Wild-type Bacillus subtilis proteome after 30 minutes at 54 °C compared with before heat shock

Exponentially growing wild-type Bacillus subtilis in LB at 37 °C was moved to 54 °C. Whole-cell proteomes after 30 minutes were compared with the pre-shift proteome. The chaperone and Clp protease genes induced by heat are controlled mainly by the repressors CtsR and HrcA, while many general stress proteins depend on the sigma factor SigB.

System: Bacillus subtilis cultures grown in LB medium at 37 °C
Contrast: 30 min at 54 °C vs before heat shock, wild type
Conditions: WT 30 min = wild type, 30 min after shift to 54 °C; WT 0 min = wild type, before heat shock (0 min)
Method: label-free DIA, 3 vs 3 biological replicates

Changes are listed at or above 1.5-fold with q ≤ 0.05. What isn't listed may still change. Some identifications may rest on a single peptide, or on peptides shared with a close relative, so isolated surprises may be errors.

Of 2101 proteins compared, 151 were higher and 41 lower in “WT 30 min” than in “WT 0 min”.

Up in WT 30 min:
Gene	Name	Fold	Replicates agreeing	q
ysnF	Stress response protein YsnF	37×	3/3	0.007
yflT	General stress protein 17M	33×	3/3	0.002
gsiB	Glucose starvation-inducible protein B	31×	3/3	3e-05
ybyB	Uncharacterized protein YbyB	30×	3/3	0.002
groES	Co-chaperonin GroES	22×	3/3	0.0001
ydaD	General stress protein 39	19×	3/3	0.001
mcsA	Protein-arginine kinase activator protein	17×	3/3	0.0005
htpG	Chaperone protein HtpG	14×	3/3	3e-05
yjgD	Uncharacterized protein YjgD	13×	3/3	0.002
yhxD	Uncharacterized oxidoreductase YhxD	12×	3/3	0.003
ydaE	Probable D-lyxose ketol-isomerase	12×	3/3	0.0005
spoVS	Stage V sporulation protein S	12×	3/3	0.04
dps	General stress protein 20U	11×	3/3	0.002
ydhK	Uncharacterized protein YdhK	11×	3/3	0.01
gspA	General stress protein A	11×	3/3	0.01
malS	NAD-dependent malic enzyme 3	9.7×	3/3	0.003
groEL	Chaperonin GroEL	9.3×	3/3	0.0002
ctc	General stress protein Ctc	9.2×	3/3	0.0001
mcsB	Protein-arginine kinase	8.4×	3/3	0.002
rpmE2	Large ribosomal subunit protein bL31B	8.3×	3/3	0.01
csbD	Stress response protein CsbD	8.3×	3/3	0.002
ydaP	Putative thiamine pyrophosphate-containing protein YdaP	8×	3/3	0.003
yvrE	Putative sugar lactone lactonase YvrE	8×	3/3	0.002
ydaG	General stress protein 26	8×	3/3	0.001
clpP	ATP-dependent Clp protease proteolytic subunit	7.9×	3/3	0.0002
iolW	scyllo-inositol 2-dehydrogenase (NADP(+)) IolW	7.8×	3/3	0.0001
yfkM	General stress protein 18	7.6×	3/3	0.0005
cadA	Cadmium, zinc and cobalt-transporting ATPase	7.5×	3/3	0.005
yxbG	Uncharacterized oxidoreductase YxbG	7.5×	3/3	0.006
yvkB	Uncharacterized HTH-type transcriptional regulator YvkB	7.1×	3/3	0.04
ytxH	Uncharacterized protein YtxH	6.5×	3/3	0.0004
yfkI	Uncharacterized protein YfkI	6.2×	3/3	0.007
yyzH	Uncharacterized membrane protein YyzH	5.9×	3/3	0.007
clpC	Negative regulator of genetic competence ClpC/MecB	5.9×	3/3	0.0002
xylA	Xylose isomerase	5.6×	3/3	0.02
ycdF	Glucose 1-dehydrogenase 2	5.4×	3/3	0.01
yjgC	Probable oxidoreductase YjgC	5.4×	3/3	0.02
namA	NADPH dehydrogenase	5.2×	3/3	0.002
yrhP	Uncharacterized membrane protein YrhP	5.1×	3/3	0.02
paiA	Spermidine/spermine N(1)-acetyltransferase	4.3×	3/3	0.007
yvgN	Glyoxal reductase	4.3×	3/3	0.006
yhdN	Aldo-keto reductase YhdN	4.2×	3/3	0.009
opuCC	Glycine betaine/carnitine/choline-binding protein OpuCC	4.1×	3/3	0.03
cypC	Fatty-acid peroxygenase	4×	3/3	0.03
hmoB	Heme-degrading monooxygenase HmoB	3.8×	3/3	0.04
odhB	Dihydrolipoyllysine-residue succinyltransferase component of 2-oxoglutarate dehydrogenase complex	3.7×	3/3	0.001
rplI	Large ribosomal subunit protein bL9	3.7×	3/3	0.0007
yktB	UPF0637 protein YktB	3.7×	3/3	0.007
yopJ	SPbeta prophage-derived uncharacterized protein YopJ	3.6×	3/3	0.03
yjbC	Putative acetyltransferase YjbC	3.6×	3/3	0.005
clpE	ATP-dependent Clp protease ATP-binding subunit ClpE	3.6×	3/3	0.01
salA	Iron-sulfur cluster carrier protein	3.6×	3/3	0.004
tpx	Thiol peroxidase	3.6×	3/3	0.002
yjoA	Uncharacterized protein YjoA	3.5×	3/3	0.01
sigB	RNA polymerase sigma-B factor	3.4×	3/3	0.007
htrA	Serine protease Do-like HtrA	3.4×	3/3	0.003
holA	DNA polymerase III subunit delta	3.3×	3/3	0.03
nagP	PTS system N-acetylglucosamine-specific EIICB component	3.3×	3/3	0.04
menC	o-succinylbenzoate synthase	3.3×	3/3	0.02
yhcX	Probable hydrolase YhcX	3.3×	3/3	0.007
cysK	Cysteine synthase	3.2×	3/3	0.002
rsbV	Anti-sigma-B factor antagonist	3.2×	3/3	0.002
mreBH	Cell shape-determining protein MreBH	3.2×	3/3	0.03
yqiG	Probable NADH-dependent flavin oxidoreductase YqiG	3.2×	3/3	0.02
yobT	Uncharacterized protein YobT	3.1×	3/3	0.01
yxaB	General stress protein 30	3.1×	3/3	0.04
cypB	Bifunctional cytochrome P450/NADPH--P450 reductase 2	3.1×	3/3	0.002
yqkF	Uncharacterized oxidoreductase YqkF	3×	3/3	0.007
mobA	Probable molybdenum cofactor guanylyltransferase	3×	3/3	0.04
yraA	Putative cysteine protease YraA	2.9×	3/3	0.03
yhfK	Uncharacterized sugar epimerase YhfK	2.9×	3/3	0.002
dnaK	Chaperone protein DnaK	2.9×	3/3	0.002
yqeY	Uncharacterized protein YqeY	2.9×	3/3	0.007
ywrF	Uncharacterized protein YwrF	2.9×	3/3	0.03
darA	Cyclic di-AMP receptor A	2.8×	3/3	0.008
katE	Catalase-2	2.7×	3/3	0.04
ydaB	Putative acyl--CoA ligase YdaB	2.6×	3/3	0.03
ykvS	Uncharacterized protein YkvS	2.6×	3/3	0.01
nfrA1	FMN reductase (NADPH)	2.6×	3/3	0.03
yjcH	Uncharacterized protein YjcH	2.6×	3/3	0.02
ypfD	Small ribosomal subunit protein bS1 homolog	2.6×	3/3	0.004
odhA	2-oxoglutarate dehydrogenase E1 component	2.6×	3/3	0.008
yonI	SPbeta prophage-derived uncharacterized protein YonI	2.5×	3/3	0.04
galT	Galactose-1-phosphate uridylyltransferase	2.5×	3/3	0.03
ycnE	Putative monooxygenase YcnE	2.5×	3/3	0.03
ywcH	Uncharacterized protein YwcH	2.4×	3/3	0.04
ribH	6,7-dimethyl-8-ribityllumazine synthase	2.4×	3/3	0.01
rsbW	Serine-protein kinase RsbW	2.4×	3/3	0.02
sdhA	Succinate dehydrogenase flavoprotein subunit	2.4×	3/3	0.008
yugJ	Probable NADH-dependent butanol dehydrogenase 1	2.4×	3/3	0.008
iolS	Aldo-keto reductase IolS	2.4×	3/3	0.003
ysnA	dITP/XTP pyrophosphatase	2.4×	3/3	0.04
sdhB	Succinate dehydrogenase iron-sulfur subunit	2.3×	3/3	0.03
ydbM	Putative acyl-CoA dehydrogenase YdbM	2.3×	3/3	0.03
ytoQ	Uncharacterized protein YtoQ	2.3×	3/3	0.03
mdh	Malate dehydrogenase	2.2×	3/3	0.03
ytxG	UPF0478 protein YtxG	2.2×	3/3	0.01
ywlG	UPF0340 protein YwlG	2.2×	3/3	0.04
rpmJ	Large ribosomal subunit protein bL36	2.2×	3/3	0.04
icd	Isocitrate dehydrogenase [NADP]	2.1×	3/3	0.007
hit	Protein hit	2.1×	3/3	0.01
rplN	Large ribosomal subunit protein uL14	2.1×	3/3	0.04
citB	Aconitate hydratase A	2.1×	3/3	0.02
ykvY	Putative dipeptidase YkvY	2.1×	3/3	0.03
lutB	Lactate utilization protein B	2.1×	3/3	0.01
gabD	Succinate-semialdehyde dehydrogenase [NADP(+)]	2.1×	3/3	0.01
punA	Purine nucleoside phosphorylase 1	2×	3/3	0.01
sucD	Succinate--CoA ligase [ADP-forming] subunit alpha	2×	3/3	0.01
hrcA	Heat-inducible transcription repressor HrcA	2×	3/3	0.04
gtaB	UTP--glucose-1-phosphate uridylyltransferase	1.9×	3/3	0.009
yutJ	NADH dehydrogenase-like protein YutJ	1.9×	3/3	0.03
pgi	Glucose-6-phosphate isomerase	1.9×	3/3	0.02
sinR	HTH-type transcriptional regulator SinR	1.9×	3/3	0.03
yvcT	Probable 2-ketogluconate reductase	1.8×	3/3	0.03
serA	D-3-phosphoglycerate dehydrogenase	1.7×	3/3	0.04
ywhD	Uncharacterized protein YwhD	1.6×	3/3	0.04
tpiA	Triosephosphate isomerase	1.6×	3/3	0.03
tkt	Transketolase	1.6×	3/3	0.05

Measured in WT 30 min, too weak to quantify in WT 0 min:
Gene name	Name	Replicates detected
yhdF	Uncharacterized oxidoreductase YhdF	3/3
ydhI	Uncharacterized protein YdhI	3/3
yneT	Uncharacterized protein YneT	3/3
yqhB	UPF0053 protein YqhB	3/3
yozC	Uncharacterized protein YozC	3/3
yrzS	Uncharacterized membrane protein YrzS	3/3
iscS2	Putative cysteine desulfurase IscS 2	3/3
acyP	Acylphosphatase	3/3
yxlJ	Putative 3-methyladenine DNA glycosylase	3/3
yflH	Uncharacterized protein YflH	3/3
xkdK	Phage-like element PBSX protein XkdK	3/3
cymR	HTH-type transcriptional regulator CymR	3/3
yesF	Uncharacterized oxidoreductase YesF	3/3
yvjA	UPF0750 membrane protein YvjA	3/3
ydeC	Uncharacterized HTH-type transcriptional regulator YdeC	3/3
malK	Sensor histidine kinase MalK	3/3
yqjY	Uncharacterized protein YqjY	3/3
xkdM	Phage-like element PBSX protein XkdM	3/3
ytzB	Uncharacterized protein YtzB	3/3
ohrR	Organic hydroperoxide resistance transcriptional regulator	3/3
spxH	ClpXP adapter protein SpxH	3/3
nnrD	ADP-dependent (S)-NAD(P)H-hydrate dehydratase	3/3
yuzH	Uncharacterized protein YuzH	3/3
yyaQ	Uncharacterized protein YyaQ	3/3
prpE	Bis(5'-nucleosyl)-tetraphosphatase PrpE [asymmetrical]	3/3
cdd	Cytidine deaminase	3/3
amyE	Alpha-amylase	3/3
yjgB	Uncharacterized protein YjgB	3/3
yybO	Uncharacterized transporter YybO	3/3
yhcM	Uncharacterized protein YhcM	3/3
ydaC	Uncharacterized methyltransferase YdaC	3/3
yoxC	Uncharacterized protein YoxC	3/3
fadG	Uncharacterized protein FadG	3/3

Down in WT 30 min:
Symbol	Protein name	Fold	Replicates agreeing	q
bglP	PTS system beta-glucoside-specific EIIBCA component	6.2×	3/3	0.007
lnrK	Transcriptional regulatory protein LnrK	6.1×	2/2	0.04
ktrA	Ktr system potassium uptake protein A	5.5×	3/3	0.01
ggaB	Minor teichoic acid biosynthesis protein GgaB	5.5×	3/3	0.009
wapI	Immunity protein WapI	5.4×	3/3	0.0003
yfmQ	Uncharacterized protein YfmQ	5.4×	3/3	0.007
ypcP	5'-3' exonuclease	5.3×	2/2	0.02
glgD	Glycogen biosynthesis protein GlgD	5.2×	2/2	0.04
ydjG	Uncharacterized protein YdjG	5.1×	3/3	0.007
natR	Transcriptional regulatory protein NatR	4.6×	3/3	0.02
cspC	Cold shock protein CspC	4.2×	3/3	0.02
yurQ	Uncharacterized protein YurQ	4.1×	3/3	0.007
trhO	tRNA uridine(34) hydroxylase	4.1×	3/3	0.001
rapA	Response regulator aspartate phosphatase A	4.1×	3/3	0.03
katA	Vegetative catalase	3.6×	3/3	0.007
ytcQ	Polygalacturonan/rhamnogalacturonan-binding protein YtcQ	3.5×	3/3	0.04
yjlB	Uncharacterized protein YjlB	3.4×	3/3	0.03
nagZ	Beta-hexosaminidase	3.4×	3/3	0.04
yjcD	Putative ATP-dependent DNA helicase YjcD	3.2×	3/3	0.03
recQ	ATP-dependent DNA helicase RecQ	3.2×	3/3	0.04
glcF	Probable glycolate oxidase iron-sulfur subunit	3.1×	3/3	0.02
ydiP	Type II methyltransferase M2.BsuMI	3.1×	3/3	0.007
sigW	ECF RNA polymerase sigma factor SigW	2.8×	3/3	0.03
dppE	Dipeptide-binding protein DppE	2.6×	3/3	0.04
ndoAI	Antitoxin EndoAI	2.4×	3/3	0.03
acoB	Acetoin:2,6-dichlorophenolindophenol oxidoreductase subunit beta	2.4×	3/3	0.04
yobI	Uncharacterized membrane protein YobI	2.4×	3/3	0.04
bipA	Large ribosomal subunit assembly factor BipA	2.4×	3/3	0.007
resD	Transcriptional regulatory protein ResD	2.3×	3/3	0.02
putC	1-pyrroline-5-carboxylate dehydrogenase 2	2.3×	3/3	0.01
artP	Arginine-binding extracellular protein ArtP	2.2×	3/3	0.03
ilvD	Dihydroxy-acid dehydratase	2.1×	3/3	0.04
ywhC	Putative zinc metalloprotease YwhC	2.1×	3/3	0.04
pyrG	CTP synthase	2×	3/3	0.008
pbuG	Guanine/hypoxanthine permease PbuG	2×	3/3	0.04
yccF	Uncharacterized protein YccF	1.9×	3/3	0.01
fabHA	Beta-ketoacyl-[acyl-carrier-protein] synthase III 1	1.8×	3/3	0.03
speE	Polyamine aminopropyltransferase	1.8×	3/3	0.02
ykpA	Uncharacterized ABC transporter ATP-binding protein YkpA	1.7×	3/3	0.03
rpsH	Small ribosomal subunit protein uS8	1.7×	3/3	0.04
dltA	D-alanine--D-alanyl carrier protein ligase	1.6×	3/3	0.04

Increases are dominated by chaperones (GroES, GroEL, HtpG), Clp protease components (ClpP, McsA, McsB) and SigB-dependent general stress proteins. Among the latter are GsiB, YflT, CsbD and Dps, and SigB itself also rises. Cold shock protein CspC and vegetative catalase KatA are among the proteins that fall.